Title: Proteins retained on a 300 kDa filter from standard and EV-depleted fetal bovine serum (rows 1–212 of 1063)

Commercial fetal bovine serum, either standard or commercially depleted of extracellular vesicles (EVs), was diluted and passed through 300 kDa molecular-weight-cutoff filters. The retentate was washed with PBS and detergent and then lysed on the filter. This step enriches large particles such as vesicles and lipoproteins while letting most free globular proteins pass. The two sera are pooled here to show what this filter-retained fraction of fetal bovine serum contains.

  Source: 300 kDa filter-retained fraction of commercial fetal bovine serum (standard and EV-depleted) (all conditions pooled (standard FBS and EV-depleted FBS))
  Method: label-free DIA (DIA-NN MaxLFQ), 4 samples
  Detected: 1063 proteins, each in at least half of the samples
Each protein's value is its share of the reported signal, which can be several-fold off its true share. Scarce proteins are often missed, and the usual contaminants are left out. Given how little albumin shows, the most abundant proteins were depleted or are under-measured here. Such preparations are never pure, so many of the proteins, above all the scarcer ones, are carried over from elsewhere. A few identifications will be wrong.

  ALB Albumin [77000 ppm]
  HBA Hemoglobin subunit alpha [71000 ppm]
  SERPINC1 Antithrombin-III [66000 ppm]
  APOA1 Apolipoprotein A-I [63000 ppm]
  SERPINA1 Alpha-1-antiproteinase [60000 ppm]
  APOE Apolipoprotein E [49000 ppm]
  AHSG Alpha-2-HS-glycoprotein [39000 ppm]
  VTN Vitronectin [33000 ppm]
  G3N0S9 Sushi domain-containing protein [30000 ppm]
  LOC107131172 Globin family profile domain-containing protein [24000 ppm]
  CLU Clusterin [16000 ppm]
  ACTB/ACTG1 Actin, cytoplasmic 1 [14000 ppm]
  HSPB1 Heat shock protein beta-1 [14000 ppm]
  A2M Alpha-2-macroglobulin [14000 ppm]
  APOB Apolipoprotein B [12000 ppm]
  F2 Prothrombin [11000 ppm]
  AFP Alpha-fetoprotein [11000 ppm]
  TF Serotransferrin [11000 ppm]
  F5 Coagulation factor V [9300 ppm]
  COL10A1 Collagen alpha-1(X) chain [8700 ppm]
  KNG1 Kininogen-1 [8100 ppm]
  SERPINA3-5 Serpin A3-5 [7700 ppm]
  GC Vitamin D-binding protein [7300 ppm]
  ITGA2B Integrin subunit alpha 2b [7100 ppm, detected in 3 of 4]
  PLTP Phospholipid transfer protein [7100 ppm]
  RAP1B Ras-related protein Rap-1b [7100 ppm]
  GAPDH Glyceraldehyde-3-phosphate dehydrogenase [6700 ppm]
  ITGB3 Integrin beta [6600 ppm, detected in 3 of 4]
  SERPINC1 Antithrombin-III [6600 ppm, detected in 2 of 4]
  SERPIND1 Serpin family D member 1 [6200 ppm]
  C4BPA C4b-binding protein alpha chain [6000 ppm]
  TTR Transthyretin [5900 ppm]
  APOA2 Apolipoprotein A-II [5800 ppm]
  FETUB Fetuin-B [5100 ppm]
  FCN2 Ficolin-2 [4800 ppm]
  SERPINF2 Alpha-2-antiplasmin [4400 ppm]
  APOA4 Apolipoprotein A-IV [4300 ppm]
  APOM Apolipoprotein M [4300 ppm]
  APOH Beta-2-glycoprotein 1 [4200 ppm]
  P02081 Hemoglobin fetal subunit beta [4200 ppm]
  G5E513 Ig-like domain-containing protein [4200 ppm]
  LDHB L-lactate dehydrogenase B chain [3900 ppm]
  LCAT Lecithin-cholesterol acyltransferase [3700 ppm]
  ITIH2 ITIH2 protein [3600 ppm]
  APOD Apolipoprotein D [3500 ppm]
  HPX Hemopexin [3500 ppm]
  APOC3 Apolipoprotein C-III [3400 ppm]
  TFRC Transferrin receptor protein 1 [3100 ppm]
  GNAI2 G protein subunit alpha i2 [3100 ppm, detected in 3 of 4]
  CATHL4 Cathelicidin-4 [3000 ppm, detected in 3 of 4]
  SERPINA5 Plasma serine protease inhibitor [2800 ppm]
  FGA Fibrinogen alpha chain [2800 ppm]
  APOC4 Apolipoprotein C-IV [2800 ppm, detected in 3 of 4]
  C3 Complement C3 [2700 ppm]
  ANXA5 Annexin A5 [2700 ppm, detected in 3 of 4]
  CD9 CD9 antigen [2500 ppm, detected in 3 of 4]
  F13B Coagulation factor XIII B chain [2400 ppm]
  RAB8A Ras-related protein Rab-8A [2400 ppm]
  SLC4A1 Anion exchange protein [2300 ppm, detected in 3 of 4]
  TUBA4A Tubulin alpha-4A chain [2000 ppm]
  AMBP Protein AMBP [2000 ppm]
  LOC107131209 Uncharacterized protein [2000 ppm]
  FLNA Filamin A [1900 ppm]
  SLC2A1 Solute carrier family 2, facilitated glucose transporter member 1 [1900 ppm, detected in 3 of 4]
  ITIH4 Inter-alpha-trypsin inhibitor heavy chain H4 [1900 ppm]
  FBLN1 Fibulin-1 [1800 ppm]
  TUBB1 Tubulin beta chain [1800 ppm]
  TIMP3 Metalloproteinase inhibitor 3 [1800 ppm]
  H2AC20/H2AJ Histone H2A type 2-C [1800 ppm, detected in 3 of 4]
  GP1BB Glycoprotein Ib platelet subunit beta [1500 ppm, detected in 3 of 4]
  EEF1A1 Elongation factor 1-alpha 1 [1500 ppm]
  AGT Angiotensinogen [1500 ppm]
  LUM Lumican [1500 ppm]
  MGP Matrix Gla protein [1500 ppm]
  A0A3Q1LUE9 Ig-like domain-containing protein [1500 ppm]
  JCHAIN Immunoglobulin J chain [1500 ppm]
  RAC1 Ras-related C3 botulinum toxin substrate 1 [1400 ppm]
  RAN GTP-binding nuclear protein Ran [1400 ppm]
  COL1A1 Collagen alpha-1(I) chain [1400 ppm, detected in 3 of 4]
  GP1BA Glycoprotein Ib platelet subunit alpha [1300 ppm, detected in 3 of 4]
  STOM STOM protein [1300 ppm, detected in 3 of 4]
  GP9 Glycoprotein IX platelet [1300 ppm, detected in 3 of 4]
  ORM1 Alpha-1-acid glycoprotein [1300 ppm]
  MFAP4 Microfibril-associated glycoprotein 4 [1200 ppm, detected in 3 of 4]
  TUBB5 Tubulin beta-5 chain [1100 ppm]
  ADIPOQ Adiponectin [1100 ppm]
  ITGA6 Integrin subunit alpha 6 [1100 ppm, detected in 3 of 4]
  F11R Junctional adhesion molecule A [1100 ppm, detected in 3 of 4]
  H2BC15 Histone H2B type 1-N [1100 ppm]
  A0A3Q1LSF0 Ig-like domain-containing protein [1100 ppm]
  G5E5T5 Ig-like domain-containing protein [1100 ppm]
  BOLA MHC class I heavy chain [1000 ppm, detected in 3 of 4]
  SLC2A3 Solute carrier family 2, facilitated glucose transporter member 3 [980 ppm, detected in 3 of 4]
  LOC506828 Pregnancy zone protein [960 ppm]
  MYL6 Myosin light polypeptide 6 [960 ppm]
  A1BG Alpha-1B-glycoprotein [940 ppm]
  C9 Complement component C9 [890 ppm]
  CATHL7 Cathelicidin-7 [880 ppm]
  RAB1B Ras-related protein Rab-1B [870 ppm]
  PPBP C-X-C motif chemokine [860 ppm]
  ITIH3 Inter-alpha-trypsin inhibitor heavy chain H3 [860 ppm]
  APOF APOF protein [850 ppm]
  PLG Plasminogen [850 ppm]
  A0A3Q1M3L6 Ig-like domain-containing protein [850 ppm]
  LDHA L-lactate dehydrogenase A chain [840 ppm]
  LOC404103 BPTI/Kunitz inhibitor domain-containing protein [840 ppm]
  HRG Histidine rich glycoprotein [840 ppm]
  F10 Coagulation factor X [830 ppm]
  UBB/UBC/RPS27A/… Polyubiquitin-B [820 ppm]
  FERMT3 Fermitin family homolog 3 [800 ppm]
  ILK Scaffold protein ILK [800 ppm]
  SAA4 Serum amyloid A-4 protein [800 ppm]
  LBP Lipopolysaccharide-binding protein [790 ppm]
  PTTG1IP PTTG1 interacting protein [760 ppm, detected in 3 of 4]
  SFTPB Pulmonary surfactant-associated protein B [740 ppm]
  FN1 Fibronectin [740 ppm]
  CLEC3B Tetranectin [740 ppm]
  LOX Protein-lysine 6-oxidase [730 ppm]
  AHCY Adenosylhomocysteinase [720 ppm]
  LGALS3BP Galectin-3-binding protein [720 ppm]
  MYH9 Myosin heavy chain 9 [720 ppm]
  APON ApoN protein [720 ppm]
  GNB1 Guanine nucleotide-binding protein G(I)/G(S)/G(T) subunit beta-1 [710 ppm]
  CHIA Acidic mammalian chitinase [710 ppm]
  MYL9 Myosin regulatory light polypeptide 9 [700 ppm, detected in 3 of 4]
  PKM Pyruvate kinase [700 ppm]
  GPLD1 Phosphatidylinositol-glycan-specific phospholipase D [680 ppm]
  LOC100847119 Ig-like domain-containing protein [660 ppm]
  RAB11B Ras-related protein Rab-11B [660 ppm]
  ANXA1 Annexin A1 [660 ppm, detected in 3 of 4]
  MASP2 MBL associated serine protease 2 [660 ppm]
  HSPA6 Heat shock protein family A (Hsp70) member 6 [660 ppm]
  MYH10 Myosin-10 [660 ppm, detected in 3 of 4]
  FGB Fibrinogen beta chain [650 ppm]
  MPIG6B Chromosome 6 open reading frame 25 [650 ppm, detected in 3 of 4]
  CRIP2 Cysteine-rich protein 2 [630 ppm]
  ITGB1 Integrin beta-1 [630 ppm]
  ART5 Ecto-ADP-ribosyltransferase 5 [620 ppm, detected in 3 of 4]
  LOC512672 Ig-like domain-containing protein [600 ppm, detected in 3 of 4]
  SERPINA10 SERPINA10 protein [600 ppm]
  TLN1 Talin 1 [600 ppm]
  PROS1 Vitamin K-dependent protein S [600 ppm]
  FHL1 Four and a half LIM domains 1 [590 ppm]
  CD58 CD58 molecule [590 ppm, detected in 3 of 4]
  F13A1 Coagulation factor XIII A chain [580 ppm]
  TUBA1D Tubulin alpha-1D chain [570 ppm]
  A0A3Q1M8Q9 NAD(P)(+)--arginine ADP-ribosyltransferase [570 ppm, detected in 3 of 4]
  ASS1 Argininosuccinate synthase [560 ppm]
  C7 Complement component C7 [550 ppm]
  LOC784932 Serpin domain-containing protein [550 ppm, detected in 3 of 4]
  COL1A2 Collagen alpha-2(I) chain [550 ppm]
  HSPA8 Heat shock cognate 71 kDa protein [550 ppm]
  COL6A1 Collagen type VI alpha 1 chain [550 ppm]
  CD59 CD59 molecule [550 ppm]
  TUBB4B Tubulin beta-4B chain [550 ppm]
  ANXA11 Annexin A11 [540 ppm, detected in 3 of 4]
  ECM1 Extracellular matrix protein 1 [540 ppm]
  CFH Complement factor H [530 ppm]
  PARVB PARVB protein [530 ppm]
  HSP90AB1 Heat shock protein HSP 90-beta [530 ppm]
  GPX3 Glutathione peroxidase 3 [530 ppm]
  EHD3 EH domain containing 3 [530 ppm]
  MSN Moesin [520 ppm, detected in 3 of 4]
  CD5L CD5 molecule like [510 ppm]
  GSN Gelsolin [510 ppm]
  F1MH40 Ig-like domain-containing protein [500 ppm, detected in 3 of 4]
  MASP1 MBL associated serine protease 1 [500 ppm]
  CD82 Tetraspanin [500 ppm, detected in 3 of 4]
  HEBP1 Heme-binding protein 1 [500 ppm]
  MT1A Metallothionein-1A [490 ppm]
  ASPN Asporin [480 ppm]
  PLEK Pleckstrin [480 ppm]
  VCL Vinculin [480 ppm]
  COL3A1 Collagen type III alpha 1 chain [470 ppm, detected in 3 of 4]
  A0A3Q1MR79 Ig-like domain-containing protein [470 ppm]
  KNG2 Kininogen-2 [470 ppm]
  H1-2 Histone H1.2 [460 ppm]
  GLIPR2 GLI pathosis related 2 [450 ppm]
  C5 Complement C5 [450 ppm]
  LOC510860 C4b-binding protein alpha-like [440 ppm, detected in 3 of 4]
  SPP2 Secreted phosphoprotein 24 [440 ppm]
  RPS13 Small ribosomal subunit protein uS15 [440 ppm, detected in 3 of 4]
  CFB Complement factor B [440 ppm]
  IHH Hedgehog protein [440 ppm, detected in 3 of 4]
  GNA11 Guanine nucleotide-binding protein subunit alpha-11 [430 ppm, detected in 3 of 4]
  RAB1A RAB1A, member RAS onco family [430 ppm]
  FCER1G High affinity immunoglobulin epsilon receptor subunit gamma [420 ppm, detected in 3 of 4]
  A0A3Q1LPG0 Ig-like domain-containing protein [420 ppm]
  PYGL Glycogen phosphorylase, liver form [420 ppm]
  VASP Vasodilator-stimulated phosphoprotein [420 ppm]
  RHOA Transforming protein RhoA [400 ppm]
  CLTC Clathrin heavy chain 1 [400 ppm]
  WDR1 WD repeat-containing protein 1 [400 ppm]
  H3-5/H3-3A Histone H3.3C [400 ppm, detected in 3 of 4]
  SERPING1 Serpin family G member 1 [390 ppm]
  VAT1 Vesicle amine transport 1 [390 ppm]
  CSRP1 Cysteine and glycine-rich protein 1 [390 ppm]
  H4C9 Histone H4 [390 ppm]
  APOC2 Apolipoprotein C-II [390 ppm]
  GALK1 Galactokinase [390 ppm]
  ACTA2/ACTG2 Actin, aortic smooth muscle [390 ppm]
  F6QN80 Ig-like domain-containing protein [380 ppm]
  PLA2G2D5 Phospholipase A2 [380 ppm]
  CPB2 Carboxypeptidase B2 [370 ppm]
  A0A3Q1N1A8 SRCR domain-containing protein [370 ppm]
  HRG Histidine-rich glycoprotein [360 ppm, detected in 3 of 4]
  SLC44A2 Choline transporter-like protein 2 [360 ppm, detected in 3 of 4]
  G3N0V0 Ig-like domain-containing protein [360 ppm]
  PGK1 Phosphoglycerate kinase 1 [350 ppm]
  SLC3A2 SLC3A2 protein [350 ppm, detected in 3 of 4]
  ANXA6 Annexin A6 [350 ppm, detected in 3 of 4]
  CLIC1 Chloride intracellular channel protein 1 [340 ppm]

Even after filtration and washing, abundant circulating proteins such as albumin, antithrombin-III, alpha-1-antiproteinase and alpha-2-HS-glycoprotein lead the list, together with apolipoproteins A-I, E and B from lipoprotein particles of similar size to vesicles. Alpha-fetoprotein and fetal hemoglobin reflect the fetal origin of the serum. The platelet integrins ITGA2B and ITGB3, RAP1B and actin point to vesicles, probably platelet-derived, which should come mainly from the standard serum, so this list mixes two materials that differ in vesicle content.